## BBSome complex member BBS2 (bbs2) in Danio rerio

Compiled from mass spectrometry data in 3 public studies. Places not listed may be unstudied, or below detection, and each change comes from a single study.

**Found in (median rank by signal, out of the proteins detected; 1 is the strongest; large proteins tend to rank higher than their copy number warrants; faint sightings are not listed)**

* eye; #1800 of 2700 (1 study)
* embryo; #3400 of 7700 (1 study)
* sperm; #2800 of 4700 (1 study)

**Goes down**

* whole eyes of adult zebrafish; bbs1 knockout vs wild type: quantified only in wild type (n=4)